# Caenorhabditis elegans CELE_Y97E10AR.6 BSD domain-containing protein

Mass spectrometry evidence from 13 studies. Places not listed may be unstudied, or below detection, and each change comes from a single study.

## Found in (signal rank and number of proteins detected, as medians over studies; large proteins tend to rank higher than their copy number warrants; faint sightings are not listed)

* young adult [#1600 of 5400 (1 study)]
* whole organism [#1800 of 4100 (6 studies, 540 to 2400)]
* larva [#2100 of 3300 (1 study)]
* whole animal [#2700 of 5200 (2 studies, 2200 to 3100)]
* whole body [#2700 of 4900 (2 studies, 2600 to 2800)]

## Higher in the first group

* whole L1 larvae of Caenorhabditis elegans (wild type N2); UV-B (60 mJ/cm2, 6 h) vs mock treatment: 1.7-fold (n=5)
* whole L1 larvae of Caenorhabditis elegans lin-52(n771) mutants; UV-B (60 mJ/cm2, 6 h) vs mock treatment: 1.6-fold (n=5)
* whole Caenorhabditis elegans worms; ufd-3 mutant vs wild type: 1.7-fold (n=3)
* whole adult C. elegans worms; day 5 vs day 1 of adulthood, wild type: 2.1-fold (n=4)

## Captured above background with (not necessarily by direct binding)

* GFP-Trap pull-downs from Caenorhabditis elegans; GCN-1 pull-down vs N2 control: quantified only in GCN-1 IP (n=3)